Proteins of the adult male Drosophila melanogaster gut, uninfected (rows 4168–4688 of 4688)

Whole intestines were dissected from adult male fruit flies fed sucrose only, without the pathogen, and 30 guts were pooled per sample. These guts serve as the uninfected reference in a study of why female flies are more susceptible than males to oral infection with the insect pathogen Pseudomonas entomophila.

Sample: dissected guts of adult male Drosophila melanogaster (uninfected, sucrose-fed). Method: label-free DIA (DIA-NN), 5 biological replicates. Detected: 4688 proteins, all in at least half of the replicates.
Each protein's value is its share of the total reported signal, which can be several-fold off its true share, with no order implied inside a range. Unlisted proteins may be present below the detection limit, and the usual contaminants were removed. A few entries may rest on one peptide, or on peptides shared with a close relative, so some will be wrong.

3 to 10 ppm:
24639695 (Uncharacterized protein)
62D9.a (GH16463p)
AANATL5 (Arylalkylamine N-acetyltransferase-like 5)
AANATL7 (Arylalkylamine N-acetyltransferase-like 7, isoform A)
Aasdh (Beta-alanine-activating enzyme)
abitram (Protein Abitram)
AC (GH08173p)
Acbp8 (LD35087p)
Ace (Acetylcholinesterase)
Adgf-C (Adenosine deaminase)
Ag5r (Antigen 5-related, isoform A)
ais (Probable ATP-dependent RNA helicase DDX52)
Alg12 (Dol-P-Man:Man(7)GlcNAc(2)-PP-Dol alpha-1,6-mannosyltransferase)
Alg14 (ALG14, UDP-N-acetylglucosaminyltransferase subunit)
alpha-Man-Ia (Mannosyl-oligosaccharide alpha-1,2-mannosidase IA)
Als2 (Alsin homolog)
anon-21Cb (IP13529p)
anon-EST:Posey161 (GEO07179p1)
anon-SAGE:Wang-122 (Uncharacterized protein, isoform B)
anon-WO0140519.132 (Glyceraldehyde-3-phosphate dehydrogenase)
anon-WO0140519.212 (GH14048p)
anon-WO0140519.52 (LD28380p)
anon-WO0140519.53 (FI21268p1)
anon-WO0140519.58 (Fatty acyl-CoA reductase)
Argp (Acid phosphatase)
ArgRS-m (Arginine--tRNA ligase)
Arl6IP1 (ADP-ribosylation factor-like protein 6-interacting protein 1)
ARY (Aldehyde reductase Y, isoform D)
Asph (Aspartyl beta-hydroxylase, isoform L)
Atat (Alpha-tubulin N-acetyltransferase 1)
Atg1 (Non-specific serine/threonine protein kinase)
Atg16 (Autophagy-related 16, isoform F)
Atg4a (Cysteine protease)
Atg7 (Ubiquitin-like modifier-activating enzyme ATG7)
axed (Axundead, isoform F)
baz (Bazooka, isoform B)
BcDNA:AT19802 (Uncharacterized protein)
BcDNA:GH03108 (DnaJ homolog subfamily C member 21)
BcDNA:RE40923 (RE40923p)
beag (Beag)
Bem46 (Bem46)
BEST:LD29336 (CG8326-PA)
BG:BACR44L22.3 (Metalloendopeptidase)
bond (Elongation of very long chain fatty acids protein)
BORCS5 (BLOC-1-related complex subunit 5)
bru2 (Bruno 2, isoform E)
Bulli (Regulator of MON1-CCZ1 complex)
ca (Claret, isoform A)
CAH9 (Carbonic anhydrase)
CanB2 (Calcineurin subunit B type 2)
Ccp84Ae (Ccp84Ae)
Cdk9 (Cyclin-dependent kinase 9)
cg12493 (AT07585p)
CG13512 (GEO12575p1)
CG13621 (BolA-like protein DDB_G0274169)
CG13923 (AT01075p)
CG14318 (Uncharacterized protein, isoform C)
CG15407 (FI02831p)
CG15785 (Uncharacterized protein, isoform C)
CG1789 (Probable U3 small nucleolar RNA-associated protein 11)
CG17926 (Uncharacterized protein, isoform H)
CG31177 (Aminopeptidase)
CG32486 (Zinc finger TRAF-type-containing protein 1 homolog)
CG33090 (Non-lysosomal glucosylceramidase)
CG33124-PB (Sodium-coupled monocarboxylate transporter 1)
CG33331 (Phosphatidate cytidylyltransferase, mitochondrial)
CG3434 (Queuine tRNA-ribosyltransferase accessory subunit 2)
CG3641 (FI01402p)
CG42325 (Uncharacterized protein, isoform A)
CG43057-RA (MIP06238p)
CG5521 (Probable Rho GTPase-activating protein CG5521)
cg5800 (RNA helicase)
CG6482 (Peptide deformylase)
CG7457 (Tonsoku-like protein)
CG8202 (VPS35 endosomal protein sorting factor-like)
CG8414 (Polynucleotide 5'-hydroxyl-kinase NOL9)
CG8473 (Chitin-binding type-2 domain-containing protein)
CG8745 (Alanine--glyoxylate aminotransferase 2-like)
cg9346 (U2 snRNP-associated SURP motif-containing protein)
CG9645 (Peptidase S1 domain-containing protein)
CG9890 (Zinc finger protein 277)
chk (Chaski, isoform A)
Chs2 (Chitin synthase)
Cht6 (Chitinase 6, isoform C)
clt (Cricklet)
Cmtr1 (Cap-specific mRNA (nucleoside-2'-O-)-methyltransferase 1)
Cog1 (Conserved oligomeric Golgi complex subunit 1)
Cog6 (Conserved oligomeric Golgi complex subunit 6)
cold (UPAR/Ly6 domain-containing protein cold)
Cpsf160 (Cleavage and polyadenylation specificity factor subunit 1)
crok (UPAR/Ly6 domain-containing protein crok)
crp (Activator protein 4)
csul (Protein arginine N-methyltransferase 5)
CT12789 (RE59221p)
CT35580 (LD10349p)
CT7856 (RE68558p)
Cul6 (Cullin 6)
Cwc25 (Cwc25)
CYC4 (RING-type E3 ubiquitin transferase)
Cyp4g15 (Cytochrome P450 4g15)
Cyp6v1 (Probable cytochrome P450 6v1)
Cypl (Peptidyl-prolyl cis-trans isomerase)
D19A (D19A)
D19B (D19B)
d3635 (2',5'-phosphodiesterase 12)
dbe (KRR1 small subunit processome component homolog)
Dbp21E2 (DEAD box protein 21E2)
dgt1 (KAT8 regulatory NSL complex subunit 2)
dHYPK (GEO07882p1)
Dlc90F (Dynein light chain Tctex-type)
Dmac2 (Distal membrane arm assembly component 2)
Dmel\CG10195 (RE56218p)
Dmel\CG10465 (RE57120p)
Dmel\CG10600 (Uncharacterized protein, isoform B)
Dmel\CG10749 (Malate dehydrogenase)
Dmel\CG11110 (Mitochondrial inner membrane protease subunit 2)
Dmel\CG11123 (RH42110p)
Dmel\CG11241 (Alanine--glyoxylate aminotransferase 2, mitochondrial)
Dmel\CG11279 (GEO07182p1)
Dmel\CG11608 (Lipase)
Dmel\CG11699 (Transmembrane protein 242)
Dmel\CG11791 (GH19563p)
Dmel\CG11920 (FI08810p)
Dmel\CG12177 (RE18811p)
Dmel\CG12241 (RUN and TBC1 domain-containing protein 3)
Dmel\CG12861 (AT13777p)
Dmel\CG13016 (FI21814p1)
Dmel\CG13077 (Ascorbate ferrireductase (transmembrane))
Dmel\CG1317 (RING-type E3 ubiquitin transferase)
Dmel\CG13295 (RE27477p)
Dmel\CG13390 (Mitochondrial ribosome-associated GTPase 2)
Dmel\CG1344 (Uncharacterized protein, isoform A)
Dmel\CG13671 (GH24192p)
Dmel\CG14135 (Uncharacterized protein, isoform C)
Dmel\CG14434 (Uncharacterized protein, isoform C)
Dmel\CG14442 (Uncharacterized protein, isoform A)
Dmel\CG14572 (RE29678p)
Dmel\CG14712 (LD43047p)
Dmel\CG14883 (FI21838p1)
Dmel\CG15116 (Glutathione peroxidase)
Dmel\CG15408 (MFS domain-containing protein)
Dmel\CG15445 (LD38858p)
Dmel\CG15525 (MIP04834p)
Dmel\CG15706 (RE36877p)
Dmel\CG1572 (LD04844p)
Dmel\CG15747 (FI21110p1)
Dmel\CG16721 (LD23868p)
Dmel\CG17776 (GEO10196p1)
Dmel\CG17999 (GH16244p)
Dmel\CG2260 (LD41718p)
Dmel\CG2663 (Uncharacterized protein, isoform A)
Dmel\CG2794 (PfkB domain-containing protein)
Dmel\CG2875 (LD21615p)
Dmel\CG30195 (GEO07239p1)
Dmel\CG3040 (GM01152p)
Dmel\CG3088 (GH14734p)
Dmel\CG31007 (IP04476p)
Dmel\CG31140 (Diacylglycerol kinase)
Dmel\CG31515 (BPTI/Kunitz inhibitor domain-containing protein)
Dmel\CG32708 (Activator of basal transcription 1)
Dmel\CG33012 (Peptidase_M28 domain-containing protein)
Dmel\CG3335 (RRM domain-containing protein)
Dmel\CG3358 (Deoxyribonuclease TATDN1)
Dmel\CG34033 (HDC05479)
Dmel\CG34034 (Uncharacterized protein)
Dmel\CG34284 (HDC14388)
Dmel\CG34301 (GEO11065p1)
Dmel\CG34316 (IP17226p)
Dmel\CG3520 (FI21439p1)
Dmel\CG3589 (Peroxisomal leader peptide-processing protease)
Dmel\CG3704 (GPN-loop GTPase)
Dmel\CG42488 (Transmembrane protein 141)
Dmel\CG43319 (Seminal fluid protein)
Dmel\CG4338 (18S rRNA aminocarboxypropyltransferase)
Dmel\CG43736 (Uncharacterized protein, isoform I)
Dmel\CG4554 (DRIM domain-containing protein)
Dmel\CG4610 (Protein MTO1 homolog, mitochondrial)
Dmel\CG4691 (GH20441p)
Dmel\CG5196 (Palmitoyltransferase)
Dmel\CG5217 (AT22194p)
Dmel\CG5516 (RE18415p)
Dmel\CG5746 (RH13835p)
Dmel\CG6330 (GH09623p)
Dmel\CG6340 (GH25653p)
Dmel\CG6409 (GH07049p)
Dmel\CG6607 (Protein phosphatase 1 regulatory subunit 21)
Dmel\CG6833 (RNA exonuclease 4)
Dmel\CG6839 (DNA/RNA non-specific endonuclease domain-containing protein)
Dmel\CG7139 (Smr domain-containing protein)
Dmel\CG7182 (LD21269p)
Dmel\CG7246 (RE67794p)
Dmel\CG7379 (Inhibitor of growth protein)
Dmel\CG7675 (Uncharacterized protein, isoform B)
Dmel\CG8613 (RE10908p)
Dmel\CG8726 (PX domain-containing protein kinase-like protein)
Dmel\CG8892 (UBX domain-containing protein 7)
Dmel\CG9300 (Nucleolar protein 11)
Dmel\CG9664 (Uncharacterized protein, isoform A)
Dme_CG9270 (Uncharacterized protein)
dokb (RH45712p)
Dredd (Caspase-8)
dRNF34 (Uncharacterized protein, isoform A)
Dus2 (Dihydrouridine synthase 2, isoform A)
eap (L-aminoadipate-semialdehyde dehydrogenase-phosphopantetheinyl transferase)
east (EG:133E12.4 protein)
Eato (Engulfment ABC transporter in the ovary, isoform B)
ECSIT (Evolutionarily conserved signaling intermediate in Toll pathway, mitochondrial)
Efhc1.1 (EF-hand domain containing 1.1)
EG:103E12.3 (Glycosyltransferase family 92 protein)
EG:171E4.4 (GEO08311p1)
eIF4H2 (Eukaryotic translation initiation factor 4H2, isoform A)
Etl1 (SWI/SNF-related matrix-associated actin-dependent regulator of chromatin subfamily A containing DEAD/H box 1 homolog)
Evi5 (Ecotropic viral integration site 5 ortholog)
ewg (DNA-binding protein Ewg)
exex (Extra-extra)
Fen1 (Flap endonuclease 1)
fest (FI19908p1)
FIG4 (FIG4 phosphoinositide 5-phosphatase)
fon (Fondue, isoform B)
fra (FI24025p1)
fry (Protein furry)
Fum2 (Fumarate hydratase)
galla-2 (MIP18 family protein galla-2)
GAPsec (TBC1 domain family member 13)
GlcAT-I (Galactosylgalactosylxylosylprotein 3-beta-glucuronosyltransferase I)
Gns (SD21168p)
Gprk2 (G protein-coupled receptor kinase 2)
gro (Protein groucho)
Hap40 (GH09650p)
heph (Hephaestus, isoform Y)
Hf (GH03980p)
Hgsnat (Heparan-alpha-glucosaminide N-acetyltransferase, isoform A)
HP5 (Heterochromatin protein 5, isoform B)
hpo (Serine/threonine-protein kinase hippo)
HtrA2 (Serine protease HTRA2, mitochondrial)
htt (Huntingtin, isoform A)
Ibf2 (Insulator binding factor 2)
Idgf5 (Chitinase-like protein Idgf5)
Idua (Alpha-L-iduronidase)
isoQC (Glutaminyl-peptide cyclotransferase)
Jhbp13 (GH20621p)
jim (Jim, isoform F)
JMJD6 (Bifunctional arginine demethylase and lysyl-hydroxylase JMJD6)
Klp59D (FI21273p1)
knon (ATP synthase subunit d, mitochondrial)
KrT95D (Krueppel target at 95D, isoform A)
kz (Probable ATP-dependent RNA helicase kurz)
l(2)09851 (Lethal (2) 09851, isoform A)
l(2)34Fc (Defense protein l(2)34Fc)
Lamtor2 (Ragulator complex protein LAMTOR2 homolog)
Larp7 (La-related protein 7)
Las (Lipoyl synthase, mitochondrial)
lincRNA.26 (BPTI/Kunitz inhibitor domain-containing protein)
Liprin-alpha (Liprin-alpha, isoform E)
LpR1 (Lipophorin receptor 1, isoform K)
ltl (FI03225p)
MAP1B (Methionine aminopeptidase)
mat (Uncharacterized protein)
Max (Protein max)
Mcm2 (DNA replication licensing factor Mcm2)
Mcm7 (DNA replication licensing factor Mcm7)
Mco4 (Multicopper oxidase 4)
mdcds_8484 (Serine/threonine-protein kinase 11-interacting protein)
mdlc (CG4973 protein)
mEFTu2 (Elongation factor Tu, mitochondrial)
Mfap1 (Microfibrillar-associated protein 1)
MFS1 (Major facilitator superfamily transporter 1)
mgl (Megalin, isoform A)
Miga (Mitoguardin)
mim (Missing-in-metastasis, isoform F)
mino (BcDNA.GH07066)
MIP08535 (SCP domain-containing protein)
mldr (Mitochondrial ribonuclease P catalytic subunit)
Mocs3 (Adenylyltransferase and sulfurtransferase MOCS3)
Motor (Protein movement modulator)
mre11 (Double-strand break repair protein)
mRNA-cap (mRNA-capping enzyme)
mRpL50 (39S ribosomal protein L50, mitochondrial)
mrt (Martik, isoform A)
MsrA (Peptide methionine sulfoxide reductase)
mTerf5 (Transcription termination factor 5, mitochondrial)
MtnD (Metallothionein-4)
Mur18B (GH13361p)
Mvk (Mevalonate kinase)
Naa30A (N-alpha-acetyltransferase 30A)
Naa60 (N-alpha-acetyltransferase 60)
Nca (Neurocalcin homolog)
Ndc1 (Nucleoporin Ndc1)
NELF-B (Negative elongation factor B)
Nep3 (Neprilysin-3)
Nep6 (FI12805p)
NEST:bs09g01 (AT27831p)
NEST:bs18d12 (FI08446p)
NetA (Netrin-A)
neur (Protein neuralized)
ninaC (Neither inactivation nor afterpotential protein C)
Noc3 (Nucleolar complex protein 3)
Not10 (CCR4-NOT transcription complex subunit 10)
Npc1a (Niemann-Pick type C-1a, isoform A)
Nrt (Neurotactin)
Nt5c (FI20020p1)
Nup43 (Nucleoporin 43kD)
nwk (Protein nervous wreck)
OtopLb (GH01206p)
Patj (Patj homolog)
PCID2 (PCI domain-containing protein 2 homolog)
Pdh (Fat body protein 2)
Pdp (GM14286p)
Pex10 (RING-type E3 ubiquitin transferase)
Pfdn4 (Probable prefoldin subunit 4)
PGAP3 (Post-GPI attachment to proteins factor 3)
PGRP-LE (Peptidoglycan-recognition protein LE)
Piezo (Piezo-type mechanosensitive ion channel component)
PIG-L (N-acetylglucosaminylphosphatidylinositol deacetylase)
PIG-O (GPI ethanolamine phosphate transferase 3)
PIG-X (Phosphatidylinositol-glycan biosynthesis class X protein)
Pkcdelta (Putative protein kinase C delta type homolog)
Pldn (Biogenesis of lysosome-related organelles complex 1 subunit 6)
pn (EG:152A3.5 protein (Fbgn0003116)
PNUTS (Phosphatase 1 nuclear targeting subunit, isoform D)
Pof (Protein painting of fourth)
Pop2 (Poly(A)-specific ribonuclease)
PR72 (MIP22305p)
Prp4k (Serine/threonine-protein kinase PRP4 homolog)
Ptp69D (Tyrosine-protein phosphatase 69D)
Pu (GTP cyclohydrolase 1)
puf (Ubiquitin carboxyl-terminal hydrolase puf)
px (Plexus, isoform A)
Pyroxd1 (Pyridine nucleotide-disulfide oxidoreductase domain-containing protein 1)
Qsox4 (Sulfhydryl oxidase)
R5_2R:11947059..11948303 (LD33689p)
Rab3GAP1 (Rab3 GTPase-activating protein catalytic subunit)
RabGGTb (Geranylgeranyl transferase type-2 subunit beta)
Rbbp5 (Retinoblastoma-binding protein 5 homolog)
Rbpn-5 (LD23155p)
Rcd1 (Reduction in Cnn dots 1, isoform E)
Rcd2 (RE54525p)
rdgB (Protein retinal degeneration B)
Rel (Nuclear factor NF-kappa-B p110 subunit)
Reps (GH06923p)
REPTOR (Protein CREBRF homolog)
REPTOR-BP (REPTOR-binding partner)
Rgp1 (Uncharacterized protein, isoform D)
Rhau (RNA helicase)
RhoGAP16F (Rho GTPase activating protein at 16F, isoform E)
Rint1 (RINT1-like protein)
RIOK2 (Non-specific serine/threonine protein kinase)
Rlb1 (Rlb1)
rnh1 (Ribonuclease H1)
rogdi (Protein rogdi)
RtGEF (Rho-type guanine nucleotide exchange factor, isoform F)
S6kII (Non-specific serine/threonine protein kinase)
Sas10 (Something about silencing protein 10)
scaf6 (LD21442p)
sdt (Stardust, isoform G)
SecS (O-phosphoseryl-tRNA(Sec) selenium transferase)
Sf3b6 (Splicing factor 3B subunit 6)
Sfp24Bb (Seminal fluid protein 24Bb)
Sfp26Ad (HDC01001)
Sirt2 (NAD-dependent protein deacetylase Sirt2)
SLC5A11 (GH19970p)
sle (Protein slender lobes)
Smurf (E3 ubiquitin-protein ligase Smurf1)
Snap25 (Synaptosomal-associated protein 25)
sno (Protein strawberry notch)
snu (Snustorr, isoform A)
Snx27 (LD13361p)
SP99 (trypsin)
spas (Spastin)
spin (Protein spinster)
Spn27A (Serine protease inhibitor 27A)
Spn77Bb (Serpin 77Bb)
spoon (RE73736p)
sra (Protein sarah)
Sry-delta (Serendipity locus protein delta)
Ssu72 (RNA polymerase II subunit A C-terminal domain phosphatase SSU72)
Start1 (Steroidogenic acute regulatory protein-like)
ste14 (Protein-S-isoprenylcysteine O-methyltransferase)
strat (Guanine nucleotide exchange factor MSS4 homolog)
sud1 (Prolyl 3-hydroxylase sudestada1)
Sur-8 (Leucine-rich repeat protein soc-2 homolog)
svr (Carboxypeptidase D)
sxc (Protein O-GlcNAc transferase)
Syx16 (Syntaxin 16)
tacc (Transforming acidic coiled-coil protein, isoform K)
Taf12 (Transcription initiation factor TFIID subunit 12)
Taf5 (Transcription initiation factor TFIID subunit 5)
Tango9 (LP09696p)
Tektin-A (Tektin)
Tes (Testin)
Theg (CG6332 protein)
thoc6 (THO complex subunit 6)
thoc7 (THO complex protein 7)
Timm29 (RE03721p)
tn (Thin, isoform C)
Tomosyn (Tomosyn, isoform C)
TotX (Protein Turandot X)
Trax (FI16517p1)
Trc8 (Protein TRC8 homolog)
Trpm (Transient receptor potential cation channel trpm)
Tsp29Fb (Tetraspanin)
Tsp42Eg (Tetraspanin)
Ttc1 (Tetratricopeptide repeat protein 1)
Ttd14 (TRPL translocation defect protein 14)
U4-U6-60K (SD09427p)
Ugt35E1 (UDP-glucuronosyltransferase)
Ugt36E1 (UDP-glucuronosyltransferase)
unmet (Carnosine N-methyltransferase unmet)
Usp32 (Ubiquitin carboxyl-terminal hydrolase 32)
Vps15 (Non-specific serine/threonine protein kinase)
Vps51 (Vacuolar protein sorting-associated protein 51 homolog)
waw (Translation factor waclaw, mitochondrial)
Wdr33 (LD24014p)
Wdr59 (GATOR2 complex protein Wdr59)
Wdr62 (WD repeat domain 62, isoform G)
wls (Protein wntless)
Wrb (AT11343p)
yellow-b (Protein yellow)
yellow-d (GH10609p)
Zif (LD25151p)
Zip102B (Zinc/iron regulated transporter-related protein 102B, isoform E)
Zw10 (Centromere/kinetochore protein zw10)

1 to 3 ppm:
Acp63F (Accessory gland protein Acp63F)
amon (Neuroendocrine convertase 2)
Ance-4 (Angiotensin-converting enzyme)
anox (Acyl-CoA-binding domain-containing protein 6)
Asun (Protein asunder)
Atet (ABC transporter expressed in trachea, isoform A)
ATPW (ATP synthase subunit s, mitochondrial)
BcDNA:RH04491 (RH04491p)
bin3 (7SK snRNA methylphosphate capping enzyme bin3)
bon (Bonus, isoform C)
brun (Protein brunelleschi)
Btnd (Biotinidase)
CG10500 (RE05944p)
CG13812 (Uncharacterized protein, isoform C)
CG1657 (Receptor-mediated endocytosis protein 6 homolog)
CG3857 (Protein SMG9)
Chsy (Hexosyltransferase)
Cog3 (Conserved oligomeric Golgi complex subunit 3)
CSN5 (COP9 signalosome complex subunit 5)
Cyp4ac2 (Probable cytochrome P450 4ac2)
Dmel\CG10029 (MIP10555p)
Dmel\CG10581 (IP06402p)
Dmel\CG10809 (Ankyrin repeat domain-containing protein 54)
Dmel\CG1142 (RE53401p)
Dmel\CG11523 (GEO05133p1)
Dmel\CG13124 (LP20791p)
Dmel\CG1324 (GH11587p)
Dmel\CG14435 (E3 ubiquitin-protein ligase ZNRF1)
Dmel\CG1847 (Uncharacterized protein, isoform D)
Dmel\CG2247 (LD23158p)
Dmel\CG2921 (Sugar phosphate phosphatase)
Dmel\CG30389 (Uncharacterized protein, isoform E)
Dmel\CG34117 (Protein FMC1 homolog)
Dmel\CG4174 (Uncharacterized protein, isoform D)
Dmel\CG42354 (Uncharacterized protein, isoform F)
Dmel\CG42487 (Uncharacterized protein)
Dmel\CG42497 (GEO02620p1)
Dmel\CG44088 (Uncharacterized protein)
Dmel\CG6041 (LP11750p)
Dmel\CG6415 (Aminomethyltransferase)
Dmel\CG6479 (FI08815p)
Dmel\CG8299 (Peptidase S1 domain-containing protein)
Dmel\CG8837 (IP12678p)
Dnz1 (Palmitoyltransferase)
E2f2 (Transcription factor E2F2)
Elys (Protein ELYS homolog)
fz2 (Frizzled-2)
Gbeta76C (Guanine nucleotide-binding protein subunit beta-2)
Golgin84 (Golgin-84)
Idi (Isopentenyl-diphosphate Delta-isomerase)
ima (LD36653p)
Impbeta11 (Importin beta11)
IntS14 (Integrator complex subunit 14)
mbm (Protein mushroom body miniature)
Mcm5 (DNA replication licensing factor Mcm5)
Mcm6 (DNA replication licensing factor Mcm6)
MED23 (Mediator of RNA polymerase II transcription subunit 23)
Mpp6 (GEO07784p1)
mt:ND4L (NADH-ubiquinone oxidoreductase chain 4L)
mthl10 (Probable G-protein coupled receptor Mth-like 10)
mthl3 (Probable G-protein coupled receptor Mth-like 3)
Nost (Nostrin, isoform H)
Npc2f (LP08842p)
ORMDL (ORM1-like protein)
Ostm1 (GH26007p)
Papst2 (Adenosine 3'-phospho 5'-phosphosulfate transporter 2)
Pgant3 (Polypeptide N-acetylgalactosaminyltransferase 3)
PheRS-m (Probable phenylalanine--tRNA ligase, mitochondrial)
Pi3K92E (PI-3 kinase)
pk (Protein prickle)
Ppcdc (Phosphopantothenoylcysteine decarboxylase)
Ppi1 (GH12664p)
PRAS40 (LOBE)
Rabex-5 (Rabaptin-5-associated exchange factor for Rab5)
Rlip (RalA-binding protein 1)
RN-tre (Related to the N terminus of tre oncogene, isoform A)
Rpp25 (FI09323p)
santa-maria (Scavenger receptor acting in neural tissue and majority of rhodopsin is absent, isoform A)
Septin4 (Septin)
SerRS-m (Serine--tRNA ligase)
Shark (Tyrosine-protein kinase Shark)
SIDL (Trafficking protein particle complex subunit 10)
Smg6 (GH14566p)
Snx21 (LD12265p)
Sras (CAAX prenyl protease 2)
SREBP (LP12374p)
Taf3 (TBP-associated factor 3)
TH1 (Negative elongation factor D)
Tmf (FI19713p1)
to (Protein takeout)
Ulp1 (GH15225p)
unc-104 (Kinesin-like protein unc-104)
Usp12-46 (Ubiquitin carboxyl-terminal hydrolase 12/46 homolog)

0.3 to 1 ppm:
alpha-Man-Ib (alpha-1,2-Mannosidase)
Dmel\CG10383 (LD21810p)
Eip63E (Ecdysone-induced protein 63E, isoform N)
Mettl5 (rRNA N(6)-adenosine-methyltransferase Mettl5)
PGRP-SC1a/PGRP-SC1b (Peptidoglycan-recognition protein SC1a)

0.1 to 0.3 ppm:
Map60 (LD02709p)